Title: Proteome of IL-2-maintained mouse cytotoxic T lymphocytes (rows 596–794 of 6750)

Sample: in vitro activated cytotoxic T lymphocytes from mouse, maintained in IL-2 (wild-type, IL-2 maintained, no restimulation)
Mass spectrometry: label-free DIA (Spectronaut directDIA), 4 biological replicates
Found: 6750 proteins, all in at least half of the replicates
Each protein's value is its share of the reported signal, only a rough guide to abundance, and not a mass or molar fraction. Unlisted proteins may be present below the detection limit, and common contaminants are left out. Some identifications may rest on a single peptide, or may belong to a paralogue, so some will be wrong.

Rank,Gene,Description,Amount (%)
596,Thrap3,Thyroid hormone receptor-associated protein 3,0.024
597,Csde1,Cold shock domain-containing protein E1,0.024
598,Hp1bp3,Heterochromatin protein 1-binding protein 3,0.024
599,Uggt1,UDP-glucose:glycoprotein glucosyltransferase 1,0.024
600,Abcf1,ATP-binding cassette sub-family F member 1,0.024
601,Ddx39b,Spliceosome RNA helicase Ddx39b,0.024
602,Mta2,Metastasis-associated protein MTA2,0.023
603,Ankrd44,Serine/threonine-protein phosphatase 6 regulatory ankyrin repeat subunit B,0.023
604,Ckap5,Cytoskeleton-associated protein 5,0.023
605,Adh5,Alcohol dehydrogenase class-3,0.023
606,Nup93,Nuclear pore complex protein Nup93,0.023
607,Acsl5,Long-chain-fatty-acid--CoA ligase 5,0.023
608,Hdac1,Histone deacetylase 1,0.023
609,Umps,Uridine 5'-monophosphate synthase,0.023
610,Rpl36,Large ribosomal subunit protein eL36,0.023
611,Nup205,Nucleoporin 205,0.023
612,Btf3,Transcription factor BTF3,0.023
613,Nfkb1,Nuclear factor NF-kappa-B p105 subunit,0.023
614,Lasp1,LIM and SH3 domain protein 1,0.023
615,Nap1l4,Nucleosome assembly protein 1-like 4,0.022
616,Msto1,Protein misato homolog 1,0.022
617,Rbm14,RNA-binding protein 14,0.022
618,Sh3bp1,SH3 domain-binding protein 1,0.022
619,Coro7,Coronin-7,0.022
620,Got1,"Aspartate aminotransferase, cytoplasmic",0.022
621,Aldh5a1,"Succinate-semialdehyde dehydrogenase, mitochondrial",0.022
622,Trap1,"Heat shock protein 75 kDa, mitochondrial",0.022
623,Aimp1,Aminoacyl tRNA synthase complex-interacting multifunctional protein 1,0.022
624,Dnm2,Dynamin-2,0.022
625,H2ac21,Histone H2A type 2-B,0.022
626,Lnpep,Leucyl-cystinyl aminopeptidase,0.022
627,Acat1,"Acetyl-CoA acetyltransferase, mitochondrial",0.022
628,Sugt1,Protein SGT1 homolog,0.022
629,Snrnp70,U1 small nuclear ribonucleoprotein 70 kDa,0.022
630,Grk2,Beta-adrenergic receptor kinase 1,0.022
631,Satb1,DNA-binding protein SATB1,0.022
632,Dnaja2,DnaJ homolog subfamily A member 2,0.022
633,Pygb,"Glycogen phosphorylase, brain form",0.022
634,Arcn1,Coatomer subunit delta,0.022
635,Gsn,Gelsolin,0.022
636,Tap1,Antigen peptide transporter 1,0.022
637,Sdha,"Succinate dehydrogenase [ubiquinone] flavoprotein subunit, mitochondrial",0.022
638,Psma2,Proteasome subunit alpha type-2,0.022
639,Nsfl1c,NSFL1 cofactor p47,0.022
640,Efhd2,EF-hand domain-containing protein D2,0.022
641,Etfb,Electron transfer flavoprotein subunit beta,0.022
642,Prkcsh,Glucosidase 2 subunit beta,0.022
643,Etfa,"Electron transfer flavoprotein subunit alpha, mitochondrial",0.022
644,Dctn2,Dynactin subunit 2,0.022
645,Mat2a,S-adenosylmethionine synthase isoform type-2,0.022
646,Srsf4,Serine/arginine-rich splicing factor 4,0.022
647,Pold1,DNA polymerase delta catalytic subunit,0.022
648,Parp1,Poly [ADP-ribose] polymerase 1,0.022
649,Atp5pd,"ATP synthase peripheral stalk subunit d, mitochondrial",0.021
650,Rrbp1,Ribosome-binding protein 1,0.021
651,Nup98,Nuclear pore complex protein Nup98-Nup96,0.021
652,Rplp1,Large ribosomal subunit protein P1,0.021
653,Fabp5,Fatty acid-binding protein 5,0.021
654,Tufm,"Elongation factor Tu, mitochondrial",0.021
655,Psmd12,26S proteasome non-ATPase regulatory subunit 12,0.021
656,Nolc1,Nucleolar and coiled-body phosphoprotein 1,0.021
657,Nup37,Nucleoporin Nup37,0.021
658,Sf1,Splicing factor 1,0.021
659,Eif3h,Eukaryotic translation initiation factor 3 subunit H,0.021
660,Ahsa1,Activator of 90 kDa heat shock protein ATPase homolog 1,0.021
661,Lck,Proto-oncogene tyrosine-protein kinase LCK,0.021
662,Sarnp,SAP domain-containing ribonucleoprotein,0.021
663,Fnbp1,Formin-binding protein 1,0.021
664,Rab1a,Ras-related protein Rab-1A,0.021
665,Ecpas,Proteasome adapter and scaffold protein ECM29,0.021
666,Eif6,Eukaryotic translation initiation factor 6,0.021
667,Mapre1,Microtubule-associated protein RP/EB family member 1,0.021
668,Khdrbs1,"KH domain-containing, RNA-binding, signal transduction-associated protein 1",0.021
669,Mtap,S-methyl-5'-thioadenosine phosphorylase,0.02
670,Rab37,Ras-related protein Rab-37,0.02
671,Bsg,Basigin,0.02
672,Rrm2,Ribonucleoside-diphosphate reductase subunit M2,0.02
673,Cnot1,CCR4-NOT transcription complex subunit 1,0.02
674,Msh2,DNA mismatch repair protein Msh2,0.02
675,Esd,S-formylglutathione hydrolase,0.02
676,Elmo1,Engulfment and cell motility protein 1,0.02
677,Sh3kbp1,SH3 domain-containing kinase-binding protein 1,0.02
678,Rps27l,Small ribosomal subunit protein eS27-like,0.02
679,Nsf,Vesicle-fusing ATPase,0.02
680,Rpa1,Replication protein A 70 kDa DNA-binding subunit,0.02
681,Pdcd11,Protein RRP5 homolog,0.02
682,Serpinb9,Leukocyte elastase inhibitor,0.02
683,Mri1,Methylthioribose-1-phosphate isomerase,0.02
684,S100a4,Protein S100-A4,0.02
685,Srrt,Serrate RNA effector molecule homolog,0.02
686,Mark2,Serine/threonine-protein kinase MARK2,0.02
687,Glipr2,Golgi-associated plant pathogenesis-related protein 1,0.02
688,Snrpa1,U2 small nuclear ribonucleoprotein A',0.02
689,Iqgap2,Ras GTPase-activating-like protein IQGAP2,0.02
690,Ddx6,Probable ATP-dependent RNA helicase DDX6,0.02
691,Xpo4,Exportin-4,0.02
692,Ogdh,2-oxoglutarate dehydrogenase complex component E1,0.02
693,Tap2,Antigen peptide transporter 2,0.02
694,Ewsr1,RNA-binding protein EWS,0.02
695,Top1,DNA topoisomerase 1,0.02
696,Gimap7,"GTPase, IMAP family member 7",0.02
697,Wars1,"Tryptophan--tRNA ligase, cytoplasmic",0.02
698,Eif4b,Eukaryotic translation initiation factor 4B,0.019
699,Eif3f,Eukaryotic translation initiation factor 3 subunit F,0.019
700,Prdx3,"Thioredoxin-dependent peroxide reductase, mitochondrial",0.019
701,Dpp3,Dipeptidyl peptidase 3,0.019
702,Eif3g,Eukaryotic translation initiation factor 3 subunit G,0.019
703,Rasal3,RAS protein activator like-3,0.019
704,Flii,Protein flightless-1 homolog,0.019
705,Gspt1,Eukaryotic peptide chain release factor GTP-binding subunit ERF3A,0.019
706,Stat3,Signal transducer and activator of transcription 3,0.019
707,Acin1,Apoptotic chromatin condensation inducer in the nucleus,0.019
708,Ap3b1,AP-3 complex subunit beta-1,0.019
709,Prrc2c,Protein PRRC2C,0.019
710,Acsl4,Long-chain-fatty-acid--CoA ligase 4,0.019
711,Nup155,Nuclear pore complex protein Nup155,0.019
712,Idh3a,"Isocitrate dehydrogenase [NAD] subunit alpha, mitochondrial",0.019
713,Psmb3,Proteasome subunit beta type-3,0.019
714,Atp5mf,"ATP synthase F(0) complex subunit f, mitochondrial",0.019
715,Mapk1,Mitogen-activated protein kinase 1,0.019
716,Pnp,Purine nucleoside phosphorylase,0.019
717,Kyat3,Kynurenine--oxoglutarate transaminase 3,0.019
718,Hint1,Adenosine 5'-monophosphoramidase HINT1,0.019
719,Nat10,RNA cytidine acetyltransferase,0.019
720,Gnb2,Guanine nucleotide-binding protein G(I)/G(S)/G(T) subunit beta-2,0.019
721,Lman2,Vesicular integral-membrane protein VIP36,0.019
722,Ercc6l,DNA excision repair protein ERCC-6-like,0.019
723,Ube2d3/Ube2d2,Ubiquitin-conjugating enzyme E2 D3,0.019
724,Rbm39,RNA-binding protein 39,0.019
725,Atp5po,"ATP synthase peripheral stalk subunit OSCP, mitochondrial",0.019
726,Sri,Sorcin,0.019
727,Usp14,Ubiquitin carboxyl-terminal hydrolase 14,0.019
728,Naa15,"N-alpha-acetyltransferase 15, NatA auxiliary subunit",0.019
729,Cyp51a1,Lanosterol 14-alpha demethylase,0.019
730,Npm3,Nucleoplasmin-3,0.018
731,Smarcc1,SWI/SNF complex subunit SMARCC1,0.018
732,Map4,Microtubule-associated protein 4,0.018
733,Tcof1,Treacle protein,0.018
734,Atxn2l,Ataxin-2-like protein,0.018
735,Snrpe,Small nuclear ribonucleoprotein E,0.018
736,Eif4h,Eukaryotic translation initiation factor 4H,0.018
737,Cdv3,Protein CDV3,0.018
738,Copg1,Coatomer subunit gamma-1,0.018
739,Pc,"Pyruvate carboxylase, mitochondrial",0.018
740,Nampt,Nicotinamide phosphoribosyltransferase,0.018
741,Anxa11,Annexin A11,0.018
742,Ccdc88b,Coiled-coil domain-containing protein 88B,0.018
743,Prmt5,Protein arginine N-methyltransferase 5,0.018
744,Uqcrc2,"Cytochrome b-c1 complex subunit 2, mitochondrial",0.018
745,Ostf1,Osteoclast-stimulating factor 1,0.018
746,Ilf3,Interleukin enhancer-binding factor 3,0.018
747,Capn1,Calpain-1 catalytic subunit,0.018
748,Glrx,Glutaredoxin-1,0.018
749,Eif5b,Eukaryotic translation initiation factor 5B,0.018
750,Elob,Elongin-B,0.017
751,G6pdx,Glucose-6-phosphate 1-dehydrogenase X,0.017
752,Coro1c,Coronin-1C,0.017
753,Crip1,Cysteine-rich protein 1,0.017
754,Wipf1,WAS/WASL-interacting protein family member 1,0.017
755,Srp72,Signal recognition particle subunit SRP72,0.017
756,Abcf2,ATP-binding cassette sub-family F member 2,0.017
757,Atp2a3,Sarcoplasmic/endoplasmic reticulum calcium ATPase 3,0.017
758,Ak2,"Adenylate kinase 2, mitochondrial",0.017
759,Sf3a3,Splicing factor 3A subunit 3,0.017
760,Ccar2,Cell cycle and apoptosis regulator protein 2,0.017
761,Bcas2,Pre-mRNA-splicing factor SPF27,0.017
762,Eif3m,Eukaryotic translation initiation factor 3 subunit M,0.017
763,Erh,Enhancer of rudimentary homolog,0.017
764,Gm2a,Ganglioside GM2 activator,0.017
765,Cars1,"Cysteine--tRNA ligase, cytoplasmic",0.017
766,Vps35,Vacuolar protein sorting-associated protein 35,0.017
767,Ncapg,"Non-SMC condensin I complex, subunit G",0.017
768,Cox4i1,"Cytochrome c oxidase subunit 4 isoform 1, mitochondrial",0.017
769,Anp32e,Acidic leucine-rich nuclear phosphoprotein 32 family member E,0.017
770,Cnbp,CCHC-type zinc finger nucleic acid binding protein,0.017
771,Adsl,Adenylosuccinate lyase,0.017
772,Msh6,DNA mismatch repair protein Msh6,0.017
773,Fkbp5,Peptidyl-prolyl cis-trans isomerase FKBP5,0.017
774,Cycs,"Cytochrome c, somatic",0.017
775,Csk,Tyrosine-protein kinase CSK,0.017
776,Ap2a1,AP-2 complex subunit alpha-1,0.017
777,Xpnpep1,Xaa-Pro aminopeptidase 1,0.017
778,Tes,Testin,0.017
779,Aacs,Acetoacetyl-CoA synthetase,0.017
780,Ube2k,Ubiquitin-conjugating enzyme E2 K,0.017
781,Polr2b,DNA-directed RNA polymerase II subunit RPB2,0.016
782,Gtpbp4,GTP-binding protein 4,0.016
783,Fh,"Fumarate hydratase, mitochondrial",0.016
784,Bub3,Mitotic checkpoint protein BUB3,0.016
785,Npepps,Puromycin-sensitive aminopeptidase,0.016
786,Rcc1,Regulator of chromosome condensation,0.016
787,Adss2,Adenylosuccinate synthetase isozyme 2,0.016
788,Farsa,Phenylalanine--tRNA ligase alpha subunit,0.016
789,Eif5,Eukaryotic translation initiation factor 5,0.016
790,Ddx18,ATP-dependent RNA helicase DDX18,0.016
791,Impa2,Inositol monophosphatase 2,0.016
792,Ide,Insulin-degrading enzyme,0.016
793,Snrpg,Small nuclear ribonucleoprotein G,0.016
794,Usp39,Ubiquitin carboxyl-terminal hydrolase 39,0.016